# Hsd17b11 – Estradiol 17-beta-dehydrogenase 11 in Mus musculus (entries 1 to 222 of 444)

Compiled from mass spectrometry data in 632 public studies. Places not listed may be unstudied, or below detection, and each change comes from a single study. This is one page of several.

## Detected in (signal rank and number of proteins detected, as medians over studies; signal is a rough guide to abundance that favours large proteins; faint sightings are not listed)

lacrimal gland: #110 of 1500 (1 study)
spinal cord macrophages: #290 of 8400 (1 study)
gastric epithelial cells: #220 of 4400 (1 study)
intestinal villus: #120 of 1000 (1 study)
liver-recruited macrophages: #270 of 4600 (1 study)
peritoneal mast cells: #300 of 4700 (1 study)
splenic red pulp macrophages: #370 of 6400 (1 study)
nucleus pulposus: #310 of 4300 (1 study)
peritoneal macrophages: #430 of 6800 (1 study)
cultured microglia: #470 of 7000 (1 study)
kidney tubules: #460 of 6100 (2 studies, 450 to 480)
Hoxb8-derived neutrophils: #370 of 3900 (1 study)
reprogrammed hepatocytes: #370 of 3800 (1 study)
ear dermis: #270 of 2000 (1 study)
lung neutrophils: #380 of 4000 (2 studies, 360 to 400)
intestinal dendritic cells: #150 of 580 (1 study)
dorsal root ganglion: #560 of 7900 (3 studies, 340 to 650)
brain endothelial cells: #360 of 3100 (7 studies, 73 to 540)
bone marrow-derived dendritic cells: #360 of 2900 (2 studies, 330 to 390)
glomerular endothelial cells: #460 of 4000 (1 study)
Hoxb8-derived macrophages: #520 of 5100 (2 studies, 460 to 590)
hepatoma cells: #720 of 8600 (1 study)
blood myeloid cells: #610 of 6000 (1 study)
bone marrow neutrophils: #500 of 4000 (3 studies, 420 to 510)
colon epithelial cells: #610 of 5800 (4 studies, 380 to 1300)
preosteoclasts: #600 of 5600 (1 study)
intestinal epithelial cells: #710 of 7300 (1 study)
circle of Willis: #530 of 4000 (1 study)
microglia: #640 of 6000 (9 studies, middle half 450 to 890)
forebrain: #730 of 7600 (1 study)
stomach: #740 of 7700 (3 studies, 720 to 940)
bone marrow myeloid cells: #150 of 300 (1 study)
alveolar macrophages: #570 of 4000 (1 study)
bone marrow-derived dendritic cells (Mus musculus with Murine coronavirus): #460 of 2600 (1 study)
superior mesenteric artery: #460 of 2400 (1 study)
cerebral microvessels: #450 of 2300 (1 study)
kidney: #680 of 5100 (27 studies, middle half 520 to 930)
proximal colon: #740 of 5900 (1 study)
lung: #710 of 5000 (22 studies, middle half 520 to 1000)
thoracic aorta: #890 of 7900 (1 study)
AML cells: #760 of 5600 (1 study)
back skin dermis: #450 of 1900 (1 study)
cecum: #670 of 4200 (1 study)
large intestine: #890 of 7300 (1 study)
colon epithelium (Mus musculus with Citrobacter rodentium): #840 of 6300 (1 study)
small intestine epithelium: #700 of 4200 (2 studies, 390 to 1000)
kidney glomerulus: #1000 of 8800 (1 study)
dorsal root ganglion macrophages: #470 of 1900 (1 study)
middle cerebral artery: #360 of 1100 (1 study)
glomeruli: #1100 of 9700 (1 study)
cecal submucosal edema: #530 of 2100 (1 study)
prostate: #650 of 3100 (2 studies, 600 to 700)
astrocytes: #990 of 6800 (2 studies, 920 to 1100)
small intestine: #860 of 5200 (3 studies, 210 to 1400)
sciatic nerve: #900 of 5500 (6 studies, 450 to 2000)
jejunum: #830 of 4500 (4 studies, 620 to 910)
intestinal crypt (Paneth cell-enriched): #390 of 1000 (1 study)
macrophages: #920 of 5500 (2 studies, 840 to 990)
distal colon: #960 of 6000 (1 study)
liver endothelial cells: #800 of 4100 (1 study)
lymph node fibroblastic reticular cells: #660 of 2800 (1 study)
liver sinusoidal endothelial cells: #1000 of 6500 (1 study)
liver: #860 of 4500 (92 studies, middle half 670 to 1100)
fibroblasts: #1200 of 7900 (1 study)
mesangial cells: #770 of 3500 (1 study)
inhibitory forebrain neurons: #810 of 3800 (1 study)
cancer-associated fibroblasts: #980 of 5500 (1 study)
intestinal organoids: #900 of 4600 (3 studies, 560 to 1400)
ovary: #1100 of 6900 (2 studies, 840 to 1400)
peritoneal exudate cells: #930 of 4700 (1 study)
bone marrow: #910 of 4400 (4 studies, 770 to 1100)
hematopoietic progenitor cells: #1100 of 6600 (1 study)
blood basophils: #840 of 3700 (1 study)
MIN6 cells: #1300 of 8300 (1 study)
bone marrow monocytes: #900 of 4100 (1 study)
colon: #830 of 3400 (11 studies, middle half 710 to 1200)
cardiac outflow tract: #1100 of 6200 (1 study)
bone marrow-derived macrophages: #870 of 3600 (13 studies, middle half 600 to 1000)
pulmonary artery smooth muscle cells: #690 of 2200 (1 study)
hepatocytes: #1200 of 6600 (3 studies, 570 to 1300)
aortic root: #720 of 2400 (1 study)
gonadal white adipocytes: #1300 of 7600 (1 study)
KP-1 cells: #890 of 3600 (1 study)
intestine: #1200 of 6000 (4 studies, 600 to 1400)
alveolar type 2 cells: #930 of 3700 (1 study)
Hepa 1-6 cells: #1200 of 6100 (2 studies, 1100 to 1300)
intestinal smooth muscle: #480 of 960 (1 study)
gonadal adipose tissue: #1200 of 6400 (1 study)
ileum: #640 of 1600 (3 studies, 620 to 650)
marginal zone B cells: #1100 of 4900 (1 study)
splenic marginal zone B cells: #1100 of 4900 (1 study)
spleen: #1300 of 6300 (12 studies, middle half 1100 to 1700)
spleen B cells: #1300 of 5900 (2 studies, 1100 to 1400)
bone marrow-derived macrophages (Mus musculus with Mycobacterium avium): #770 of 2100 (1 study)
N9 microglia: #1300 of 6300 (1 study)
small mesenteric artery: #570 of 1100 (1 study)
synovial fluid: #770 of 2000 (1 study)
heart endothelial cells: #500 of 820 (1 study)
B cells: #1400 of 6000 (3 studies, 1300 to 2100)
Hoxb8-FL cells: #890 of 2600 (1 study)
orthotopic ovarian tumor: #540 of 930 (1 study)
IMG microglial cells: #1500 of 7700 (2 studies, 1300 to 1800)
glomerulus: #1200 of 4200 (5 studies, 930 to 2700)
KPK cells: #1100 of 3700 (1 study)
monocytic MDSCs: #790 of 1900 (1 study)
sperm: #1200 of 4200 (3 studies, 1100 to 1300)
3T3-L1 adipocytes: #1000 of 3000 (1 study)
gonadal white adipose tissue: #610 of 1000 (1 study)
skeletal muscle endothelial cells: #540 of 810 (1 study)
adipose tissue: #1500 of 6500 (1 study)
AML12 cells: #1200 of 4100 (3 studies, 900 to 2000)
lung endothelial cells: #580 of 900 (1 study)
tendon: #1000 of 3000 (2 studies, 940 to 1200)
thymus: #1700 of 7900 (2 studies)
ileum (Mus musculus with Schistosoma mansoni): #630 of 1100 (1 study)
pancreatic islets: #1500 of 5700 (6 studies, 820 to 2500)
pancreas: #1700 of 7400 (2 studies)
subcutaneous adipose tissue: #1600 of 6200 (2 studies, 1400 to 1800)
corpus callosum: #1400 of 5100 (2 studies, 1300 to 1600)
osteoclasts: #1200 of 3400 (1 study)
lung tumor: #1500 of 5500 (1 study)
paw skin: #1700 of 6900 (2 studies, 1600 to 1800)
heart left ventricle: #1400 of 4600 (4 studies, 910 to 2000)
Hoxb8 progenitor cells: #1400 of 4800 (1 study)
B16 cells: #1600 of 5600 (1 study)
spinal cord: #1200 of 3300 (3 studies, 880 to 1600)
thalamus: #2000 of 8800 (1 study)
visceral adipose tissue: #1700 of 6300 (2 studies, 1500 to 1900)
blood progenitor cells: #2000 of 8300 (1 study)
activated B cells: #1900 of 7800 (2 studies, 1500 to 2300)
cortex: #1600 of 5400 (2 studies, 1400 to 1800)
testis: #1600 of 5200 (9 studies, middle half 1200 to 1800)
cortical astrocytes: #1800 of 6500 (1 study)
lung fibroblasts: #1900 of 7100 (1 study)
cardiomyocytes: #1400 of 3900 (2 studies, 1200 to 1600)
calvarial osteoblasts: #1500 of 4800 (1 study)
lineage-negative bone marrow cells: #1400 of 4000 (1 study)
aorta: #1300 of 3600 (5 studies, 700 to 2000)
CD4+ T cells: #1900 of 7100 (4 studies, 1200 to 2200)
hepatocellular carcinoma tumor: #760 of 1100 (1 study)
primary hepatocytes: #1600 of 4900 (2 studies, 980 to 2200)
BV-2 cells: #2000 of 7100 (2 studies, 1700 to 2300)
type II pneumocytes: #950 of 1600 (1 study)
calvaria: #1600 of 4600 (1 study)
pancreatic cancer cells: #2000 of 7100 (1 study)
aortic arch: #1100 of 1900 (2 studies, 660 to 1400)
right atrium: #1800 of 5500 (2 studies, 1400 to 2100)
brown adipose tissue: #1600 of 4700 (8 studies, middle half 1400 to 2100)
immortalized macrophages: #1700 of 4900 (1 study)
J774A.1 cells: #1800 of 5900 (1 study)
pancreatic cancer organoids: #1700 of 5100 (1 study)
lung adenocarcinoma cells: #1800 of 5500 (1 study)
forepaw: #1400 of 3500 (1 study)
hypothalamus: #1900 of 6300 (5 studies, 1400 to 3100)
kidney (Mus musculus with Mouse kidney parvovirus): #1100 of 2100 (1 study)
abscess interface (Mus musculus with Staphylococcus aureus): #1100 of 2200 (1 study)
cortical GFP-negative cells: #1500 of 3900 (2 studies, 1100 to 2000)
spinal cord stem cell cultures: #2200 of 7700 (1 study)
forearm bone: #2000 of 6400 (1 study)
leukemia stem cells: #1900 of 6100 (2 studies, 770 to 3100)
RAW264.7 cells: #1800 of 5100 (4 studies, 1600 to 1900)
immortalized bone marrow-derived macrophages: #1600 of 4300 (4 studies, 1600 to 2000)
pericytes: #1800 of 5000 (1 study)
bone marrow inflammatory monocytes: #2100 of 6700 (1 study)
embryo: #1900 of 5700 (1 study)
bEnd.3 cells: #1900 of 5300 (2 studies, 1800 to 1900)
tenocytes: #2000 of 6200 (1 study)
heart: #1700 of 4400 (23 studies, middle half 1400 to 2300)
granulosa cells: #1500 of 3200 (1 study)
left atrium: #1900 of 5300 (2 studies, 1400 to 2500)
embryonic fibroblasts: #2100 of 6400 (18 studies, middle half 1600 to 3200)
colon enterocytes: #1000 of 1500 (1 study)
ML-1 cells: #2200 of 7000 (1 study)
epididymal white adipose tissue: #2000 of 5500 (4 studies, 1200 to 2900)
nucleus accumbens: #2000 of 5400 (1 study)
E0771 cells: #2100 of 6000 (1 study)
naive CD8+ T cells: #1900 of 4700 (2 studies, 1700 to 2000)
LLC cells: #2000 of 5500 (1 study)
subcutaneous white adipose tissue: #2100 of 6100 (3 studies, 1200 to 2200)
dentate gyrus: #1900 of 4700 (1 study)
right ventricle: #2000 of 5000 (2 studies, 1900 to 2000)
sublingual gland: #1700 of 3900 (1 study)
submandibular gland: #1700 of 3900 (1 study)
intestinal crypts: #1700 of 3800 (2 studies, 620 to 2800)
gastruloids: #2000 of 5000 (1 study)
pelvis: #2200 of 6100 (1 study)
kidney abscess (Mus musculus with Staphylococcus aureus): #1300 of 2100 (1 study)
heart infarct border zone: #1500 of 2900 (1 study)
skeletal muscle: #2500 of 7500 (2 studies, 1900 to 3100)
skin fibroblasts: #2100 of 5400 (1 study)
femur: #2300 of 6200 (1 study)
brain: #2200 of 5600 (37 studies, middle half 1800 to 2400)
muscle: #1700 of 3500 (1 study)
hippocampus: #2100 of 4900 (30 studies, middle half 1800 to 2700)
small cell lung cancer cells: #2200 of 5700 (1 study)
Y1 cells: #1700 of 3400 (1 study)
Paneth cells (Mus musculus with Salmonella enterica): #2000 of 4600 (1 study)
embryonic stem cells: #2100 of 5000 (23 studies, middle half 1800 to 2700)
podocytes: #2200 of 5500 (2 studies, 630 to 3800)
mixed forebrain culture: #1700 of 3300 (1 study)
left ventricle: #2100 of 4900 (4 studies, 1700 to 2300)
CGR8 cells: #2400 of 6000 (1 study)
colon (Mus musculus with Citrobacter rodentium): #2100 of 4700 (1 study)
olfactory bulb: #1900 of 3600 (3 studies, 1100 to 3600)
cerebellum: #2400 of 6000 (7 studies, 1300 to 3500)
cortical cultures: #2000 of 4200 (1 study)
mast cells: #2500 of 6600 (1 study)
skin: #1600 of 2700 (3 studies, 1600 to 2900)
bone marrow pro/pre-B cells: #2000 of 4200 (1 study)
cerebral cortex: #2600 of 6500 (10 studies, middle half 2400 to 3100)
cortical cultures (Mus musculus with Human alphaherpesvirus 1): #2000 of 4100 (1 study)
T cells: #2500 of 6100 (3 studies, 1800 to 4400)
NSC-34 cells: #2600 of 6300 (1 study)
forebrain excitatory neurons: #2200 of 4700 (1 study)
Paneth cells: #2200 of 4600 (1 study)
neural stem cells: #1700 of 2700 (2 studies, 1000 to 2500)
C2C12 myotubes: #2000 of 3600 (1 study)
pluripotent stem cells: #2800 of 7000 (1 study)
Neuro-2a cells: #2800 of 7200 (2 studies, 2700 to 2900)
NIH-3T3 cells: #2800 of 6800 (3 studies, 1400 to 4600)
quadriceps muscle: #2200 of 4200 (2 studies, 1100 to 3300)
peripheral nerve: #1800 of 2900 (1 study)